# Parathymosin (PTMS) in Homo sapiens (entries 1 to 279 of 839)

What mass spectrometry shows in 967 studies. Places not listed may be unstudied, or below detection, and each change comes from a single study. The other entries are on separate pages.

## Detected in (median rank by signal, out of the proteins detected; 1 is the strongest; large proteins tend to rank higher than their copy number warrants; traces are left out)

* neurons | #8 of 5800 (1 study)
* double-positive cells | #10 of 5800 (1 study)
* telencephalic organoids | #15 of 5900 (1 study)
* iPSC-derived dopaminergic neurons | #32 of 8800 (1 study)
* patient-derived glioblastoma cells | #59 of 4100 (1 study)
* LGG275 astrocytoma cells | #79 of 5300 (1 study)
* NLF cells | #88 of 3600 (1 study)
* LX-2 cells | #130 of 7300 (2 studies, 110 to 160)
* iPSC-derived midbrain dopaminergic neurons | #150 of 6800 (2 studies, 100 to 190)
* lung endothelial cells | #180 of 8500 (1 study)
* NBL-S cells | #120 of 3900 (1 study)
* mammary xenograft tumor (Homo sapiens with Mus musculus) | #180 of 8100 (1 study)
* LPS141 cells | #170 of 6600 (1 study)
* liver endothelial cells | #190 of 8400 (1 study)
* VCaP cells | #170 of 6300 (2 studies, 170 to 180)
* frontal lobe | #120 of 3000 (1 study)
* NCI-H1975 cells | #200 of 7900 (1 study)
* MFM223 and MDA-MB-231 cells | #180 of 6900 (1 study)
* QBI-293 cells | #190 of 7000 (1 study)
* BLM cells | #200 of 7700 (1 study)
* brain endothelial cells | #230 of 8500 (1 study)
* Huh7 cells (Homo sapiens with SARS coronavirus) | #210 of 6500 (1 study)
* kidney endothelial cells | #240 of 8500 (1 study)
* differentiated SH-SY5Y cells | #96 of 1300 (1 study)
* KKU-100 cells | #30 of 130 (1 study)
* SK-MEL-147 cells | #250 of 8000 (1 study)
* cardiac endothelial cells | #260 of 8400 (1 study)
* WM989-A6-G3 cells | #49 of 280 (1 study)
* TT cells | #280 of 8100 (1 study)
* BEAS-2B cells | #160 of 2500 (3 studies, 74 to 2400)
* Huh7 cells (Homo sapiens with MERS coronavirus) | #260 of 6900 (1 study)
* pluripotent stem cell-derived neurons | #200 of 4100 (1 study)
* synovial fibroblasts | #150 of 2200 (3 studies, 140 to 1500)
* HUVEC | #280 of 7500 (4 studies, 140 to 1500)
* COR-L24 cells | #310 of 8500 (1 study)
* blood outgrowth endothelial cells | #320 of 8300 (1 study)
* neural progenitor cells | #270 of 5700 (5 studies, 18 to 810)
* NCI-H23 cells | #270 of 5400 (2 studies, 220 to 310)
* ovary | #220 of 3600 (2 studies, 130 to 310)
* stem cell-derived islets | #260 of 4700 (1 study)
* endothelial colony forming cells | #350 of 8300 (1 study)
* primary hepatocytes | #280 of 4900 (3 studies, 220 to 480)
* epithelial cells | #220 of 2900 (1 study)
* microglia | #350 of 7200 (1 study)
* neural stem cells | #380 of 8400 (2 studies, 340 to 430)
* Huh7 xenograft tumor (Homo sapiens with Mus musculus) | #280 of 4400 (1 study)
* hESC-derived organoids | #360 of 7200 (1 study)
* mobilized peripheral blood CD34+ cells | #410 of 8300 (1 study)
* lateral ganglionic eminence | #130 of 770 (1 study)
* OECM-1 cells | #390 of 6700 (1 study)
* striatum | #140 of 840 (1 study)
* PANC-1 and stellate cell co-culture | #220 of 2200 (1 study)
* Panc-1 cells | #370 of 5900 (7 studies, 200 to 1300)
* SW480 cells | #420 of 7400 (6 studies, 120 to 1300)
* MCF7-TR cells | #180 of 1300 (1 study)
* pancreatic neuroendocrine neoplasm | #430 of 7000 (1 study)
* Merkel cell carcinoma xenograft tumor (Homo sapiens with Mus musculus) | #530 of 11000 (1 study)
* induced neurons | #400 of 5900 (5 studies, 140 to 2300)
* NT2 cells | #410 of 6100 (2 studies, 60 to 760)
* cortical neurons | #240 of 2200 (1 study)
* prostate cancer organoids | #450 of 7100 (1 study)
* medial ganglionic eminence | #150 of 760 (1 study)
* myotubes | #270 of 2500 (3 studies, 270 to 610)
* colon submucosa/wall | #300 of 3000 (1 study)
* SW620 cells | #460 of 6800 (3 studies, 450 to 1500)
* aortic smooth muscle cells | #420 of 5300 (1 study)
* A2780 cells | #490 of 7300 (3 studies, 340 to 960)
* prostate | #290 of 2500 (5 studies, 130 to 1000)
* CaOV3 cells | #410 of 5000 (1 study)
* EA.hy926 cells | #530 of 7900 (2 studies, 180 to 870)
* NT2-D1 cells | #420 of 4800 (1 study)
* colon | #410 of 4300 (5 studies, 150 to 2600)
* SK-N-BE(2)-C cells | #430 of 4700 (1 study)
* HFF-1 cells | #430 of 4700 (4 studies, 300 to 2000)
* H1299 cells | #540 of 7300 (3 studies, 290 to 3400)
* SW1463 cells | #600 of 8600 (1 study)
* A375 cells | #490 of 5800 (11 studies, middle half 300 to 1700)
* KURAMOCHI cells | #460 of 5100 (1 study)
* cerebellum | #400 of 3800 (3 studies, 160 to 910)
* AC16 cells | #540 of 6500 (2 studies, 460 to 630)
* LS1034 cells | #600 of 7900 (1 study)
* PSN1 cells | #650 of 8900 (1 study)
* IGROV1 cells | #500 of 5200 (1 study)
* dorsal subventricular zone | #190 of 770 (1 study)
* SK-MEL-2 cells | #560 of 6600 (1 study)
* oral squamous cell carcinoma tissue | #290 of 1700 (1 study)
* aortic endothelial cells | #550 of 6100 (2 studies, 170 to 920)
* IMR-32 cells | #390 of 3200 (1 study)
* stem cell-derived cardiomyocyte aggregates | #450 of 4000 (1 study)
* OMM2.5 cells | #420 of 3400 (1 study)
* cerebral organoids | #560 of 6100 (7 studies, 61 to 1500)
* ARPE-19 cells | #590 of 6600 (2 studies, 240 to 940)
* SH-SY5Y cells | #630 of 7300 (14 studies, middle half 340 to 1400)
* iPSC-derived cardiomyocytes | #570 of 6000 (5 studies, 170 to 1400)
* umbilical vein endothelial cells | #560 of 5400 (5 studies, 120 to 3000)
* metastatic pancreatic ductal adenocarcinoma tumor | #640 of 7000 (1 study)
* dermal interstitial fluid | #270 of 1300 (1 study)
* high-grade glioma | #520 of 4600 (1 study)
* spinal cord | #220 of 820 (1 study)
* tumor | #620 of 6200 (1 study)
* IMR-90 cells | #680 of 7500 (1 study)
* coronary artery smooth muscle cells | #480 of 3600 (2 studies, 250 to 710)
* medulloblastoma | #700 of 7700 (2 studies, 520 to 880)
* HepaRG cells | #380 of 2200 (3 studies, 310 to 990)
* subplate | #230 of 830 (1 study)
* tumor interstitial fluid | #380 of 2200 (1 study)
* pancreatic cancer cells | #680 of 7000 (2 studies, 280 to 1100)
* endometrium | #510 of 4000 (1 study)
* BE(2)-C cells | #600 of 5400 (2 studies, 590 to 620)
* SK-N-SH cells | #470 of 3300 (1 study)
* H9 embryonic stem cells | #560 of 4600 (1 study)
* A549-ACE2 cells (Homo sapiens with Severe acute respiratory syndrome-related coronavirus) | #630 of 5700 (1 study)
* infrarenal aorta | #400 of 2300 (1 study)
* differentiated neural progenitor cells | #640 of 5900 (1 study)
* SK-N-SH cells (Homo sapiens with West Nile virus) | #480 of 3200 (1 study)
* HK-2 cells | #570 of 4600 (2 studies, 310 to 830)
* A549 cells (Homo sapiens with Influenza A virus) | #780 of 8600 (3 studies, 280 to 3000)
* 143B cells | #580 of 4500 (1 study)
* melanoma tumor | #450 of 2700 (1 study)
* ovarian tumor | #740 of 7300 (3 studies, 160 to 2500)
* thyroid gland | #550 of 4000 (3 studies, 450 to 1000)
* BxPC-3 cells | #510 of 3400 (2 studies, 500 to 530)
* iPSC-derived astrocytes (Homo sapiens with JC polyomavirus) | #770 of 7600 (1 study)
* testicular peritubular cells | #450 of 2600 (2 studies, 210 to 690)
* MCF10A cells | #710 of 6300 (7 studies, 220 to 2000)
* C3A cells | #520 of 3400 (1 study)
* lymphoma cell lines | #860 of 9100 (1 study)
* iPSC-derived neuronal cells | #790 of 7600 (1 study)
* SK-N-SH cells (Homo sapiens with Japanese encephalitis virus) | #520 of 3200 (1 study)
* liver | #640 of 4900 (15 studies, middle half 410 to 1000)
* breast | #700 of 5900 (3 studies, 620 to 1700)
* T-REx-293 cells | #870 of 8900 (1 study)
* hepatocytes | #550 of 3500 (5 studies, 150 to 1000)
* subcutaneous adipose tissue | #580 of 3900 (3 studies, 500 to 2300)
* induced hepatocytes | #710 of 5900 (1 study)
* iPSC-derived cardiomyocyte differentiation culture | #620 of 4400 (1 study)
* melanoma | #810 of 7300 (3 studies, 190 to 2600)
* lung | #530 of 3100 (7 studies, 78 to 3200)
* menstrual blood-derived mesenchymal stem cells | #340 of 1300 (1 study)
* iPSC-derived neural stem cells | #370 of 1500 (1 study)
* NCI-H2030 cells | #720 of 5600 (2 studies, 280 to 1200)
* NB1 cells | #870 of 8300 (2 studies, 270 to 1500)
* anus | #480 of 2600 (1 study)
* U2OS cells | #740 of 5900 (14 studies, middle half 290 to 1800)
* DAOY cells | #810 of 7000 (1 study)
* 3D intestinal model (Homo sapiens with Entamoeba histolytica) | #340 of 1200 (1 study)
* 22Rv1 cells | #690 of 5100 (7 studies, 38 to 3400)
* RCC4 cells | #770 of 6300 (1 study)
* BeWo b30 cells | #620 of 4000 (1 study)
* cultured adipocytes | #760 of 6000 (1 study)
* GSC456 glioblastoma stem cells | #820 of 7000 (1 study)
* neural retina | #280 of 810 (1 study)
* A549 cells | #780 of 6200 (27 studies, middle half 380 to 1600)
* nasal epithelium ALI culture (Homo sapiens with Severe acute respiratory syndrome coronavirus 2) | #660 of 4300 (1 study)
* fibroblasts (Homo sapiens with Murine respirovirus) | #860 of 7300 (1 study)
* medulloblastoma tumor | #920 of 8300 (1 study)
* lymph | #160 of 250 (1 study)
* A375R cells | #760 of 5600 (1 study)
* prostate cancer cells | #930 of 8400 (2 studies, 180 to 1700)
* cerebellar white matter | #300 of 890 (1 study)
* articular chondrocytes | #650 of 4000 (2 studies, 94 to 1200)
* breast tumor | #700 of 4600 (5 studies, 470 to 2200)
* HEK293 cells | #820 of 6200 (36 studies, middle half 410 to 1600)
* lung microvascular endothelial cells | #710 of 4600 (1 study)
* seminal vesicle | #460 of 1800 (1 study)
* intrahepatic cholangiocarcinoma cell lines | #560 of 2700 (1 study)
* LM3 cells | #780 of 5300 (1 study)
* carotid atherosclerotic plaque | #730 of 4400 (1 study)
* AGS cells | #810 of 5300 (3 studies, 770 to 980)
* pancreatic duct-like organoids | #790 of 5000 (2 studies, 410 to 1200)
* liver metastasis | #940 of 7000 (1 study)
* HCT116 cells | #850 of 5700 (26 studies, middle half 510 to 2100)
* nasal epithelium ALI culture | #740 of 4300 (1 study)
* H441 cells | #980 of 7600 (3 studies, 940 to 3300)
* kidney tubules | #800 of 5000 (1 study)
* MD55A3 cells | #1000 of 7700 (1 study)
* Huh7 cells (Homo sapiens with Zika virus) | #490 of 1800 (1 study)
* Huh7 cells | #960 of 7000 (12 studies, middle half 480 to 1400)
* Huh7 cells (Homo sapiens with Poliovirus) | #490 of 1800 (1 study)
* MAST109 cells | #1100 of 8700 (1 study)
* tonsil | #550 of 2200 (1 study)
* JHOC-5 cells | #980 of 6900 (2 studies, 480 to 1500)
* lung adenocarcinoma cells | #1000 of 7100 (2 studies, 680 to 1300)
* keratinocytes | #740 of 3900 (4 studies, 500 to 3300)
* astrocytes | #830 of 4800 (2 studies, 200 to 1500)
* BT-549 cells | #1000 of 7000 (3 studies, 150 to 1500)
* pancreatic stellate cells | #620 of 2600 (2 studies, 110 to 1100)
* SK-N-BE(2) cells | #980 of 6600 (2 studies, 120 to 1800)
* H1688 cells | #560 of 2200 (1 study)
* pancreatic stroma | #540 of 2000 (1 study)
* fibroblasts | #840 of 4700 (5 studies, 95 to 1600)
* placental villi (Homo sapiens with Zika virus) | #700 of 3200 (1 study)
* SGBS preadipocytes | #630 of 2600 (1 study)
* SW480 and SW620 cells | #750 of 3700 (1 study)
* jejunal enteroids | #1000 of 6700 (1 study)
* OVCAR-8 cells | #990 of 6300 (2 studies, 260 to 1700)
* induced pluripotent stem cells | #1100 of 7200 (13 studies, middle half 890 to 1900)
* dermal fibroblasts | #950 of 5700 (8 studies, middle half 730 to 1300)
* K562 cells | #1000 of 7000 (15 studies, middle half 790 to 1800)
* MIA PaCa-2 cells | #910 of 5200 (11 studies, middle half 710 to 980)
* bone marrow stromal cells | #500 of 1600 (1 study)
* T2 cells | #860 of 4700 (1 study)
* liver spheroids | #770 of 3700 (2 studies, 690 to 840)
* OV81.2 cells | #1100 of 7200 (1 study)
* follicular fluid | #400 of 980 (1 study)
* brainstem organoids | #700 of 3000 (1 study)
* LS174T cells | #980 of 6000 (1 study)
* MCF-7 cells | #1000 of 6100 (20 studies, middle half 480 to 1900)
* EGI-1 cells | #980 of 5800 (1 study)
* colon cancer cells | #1000 of 6100 (1 study)
* HCT-15 cells | #1000 of 5900 (2 studies, 21 to 2000)
* 451Lu cells | #820 of 4000 (1 study)
* SNU-387 cells | #1000 of 6300 (2 studies, 300 to 1800)
* DKFZ-BT40 cells | #980 of 5600 (1 study)
* OVCAR-3 cells | #1100 of 7300 (3 studies, 150 to 3800)
* myoblasts (Homo sapiens with Zika virus) | #750 of 3300 (1 study)
* pancreatic islets | #900 of 4700 (3 studies, 780 to 1800)
* HT-1080 cells | #940 of 5000 (5 studies, 450 to 3300)
* SK-HEP-1 cells | #800 of 3600 (1 study)
* HAP1 cells | #1100 of 7100 (9 studies, middle half 500 to 1600)
* SupT1 cells | #640 of 2300 (1 study)
* cortex-derived Silk-Ovarioids | #320 of 580 (1 study)
* intestinal organoid monolayers | #1100 of 6300 (1 study)
* fibroblastic foci | #700 of 2700 (1 study)
* SU-DIPGXIII cells | #690 of 2600 (1 study)
* skin tumor | #800 of 3500 (2 studies, 140 to 1400)
* SK-OV-3 cells | #890 of 4400 (4 studies, 160 to 1400)
* dorsolateral prefrontal cortex | #720 of 2800 (1 study)
* iPSC-derived macrophages | #830 of 3700 (3 studies, 810 to 3500)
* foreskin fibroblasts | #950 of 4900 (2 studies, 250 to 1700)
* myocardium | #1100 of 6000 (1 study)
* kidney organoids | #850 of 3800 (2 studies, 95 to 1600)
* HPNE cells | #970 of 4900 (1 study)
* OVSAHO cells | #970 of 5000 (1 study)
* HFFF2 cells | #1100 of 6700 (1 study)
* kidney tubular epithelial cells | #1300 of 9200 (1 study)
* dental pulp stem cells | #920 of 4400 (1 study)
* colorectal adenoma | #1000 of 5200 (2 studies, 640 to 1400)
* iPSC-derived neural cells | #1300 of 8300 (1 study)
* epidermal keratinocytes | #810 of 3400 (2 studies, 11 to 1600)
* NIH:OVCAR-3 cells | #990 of 4900 (1 study)
* choroid plexus organoids | #1100 of 6300 (1 study)
* hTERT RPE-1 cells | #1200 of 7800 (2 studies, 590 to 1900)
* retina | #910 of 4100 (2 studies, 780 to 1000)
* blastocyst | #1100 of 5800 (1 study)
* iPSC-derived neurons | #1200 of 6800 (4 studies, 74 to 3800)
* epithelium overlying fibroblastic foci | #730 of 2500 (1 study)
* placental villi | #830 of 3200 (1 study)
* lung tumor | #1100 of 5300 (2 studies, 710 to 1400)
* embryonic stem cells | #1200 of 7200 (5 studies, 410 to 4300)
* skin fibroblasts | #960 of 4300 (8 studies, middle half 790 to 1500)
* iPSC-derived cardiac cells | #1200 of 6800 (1 study)
* HFF-1 cells (Homo sapiens with Monkeypox virus) | #810 of 3000 (1 study)
* myoblasts | #770 of 2700 (2 studies, 750 to 780)
* hepatocyte spheroids | #900 of 3700 (1 study)
* MelJuSo cells | #1200 of 6700 (1 study)
* visceral adipose tissue | #670 of 2000 (2 studies, 310 to 1000)
* olfactory mucosa | #880 of 3300 (1 study)
* iPS cells | #1300 of 7100 (2 studies, 640 to 1900)
* MDA-MB-231 cells | #980 of 4200 (25 studies, middle half 730 to 1900)
* U-87 MG cells | #1300 of 7400 (1 study)
* jejunal mucosa | #1200 of 6400 (1 study)
* renal proximal tubular epithelial cells | #1300 of 7500 (1 study)
* T24 cells | #1200 of 5700 (3 studies, 14 to 2700)
* bronchial epithelial cells | #950 of 3600 (2 studies, 710 to 1200)
* brain organoids (Homo sapiens with Oropouche virus) | #1100 of 5200 (1 study)
* DKFZ-BT66 cells | #1200 of 5700 (1 study)
* intestinal organoid monolayers (Homo sapiens with microbial community) | #1300 of 6300 (1 study)
* aortic valve | #980 of 3800 (1 study)
* cancer-associated fibroblasts | #1300 of 6700 (2 studies, 280 to 2300)
* HT-29 cells | #1500 of 8300 (4 studies, 480 to 4200)
* medulla-derived Silk-Ovarioids | #390 of 580 (1 study)
* SKOV3-IP1 cells | #1300 of 6300 (1 study)
* skin | #950 of 3400 (7 studies, 110 to 2500)
* renal proximal tubular epithelial cells (Homo sapiens with BK polyomavirus) | #1400 of 7500 (1 study)
* cardiac organoids | #1100 of 5000 (2 studies, 840 to 1500)
* 293T cells | #1400 of 7600 (1 study)
* Mast97 cells | #1500 of 8700 (1 study)
* fibroblasts (Homo sapiens with Human betaherpesvirus 5) | #1400 of 6900 (1 study)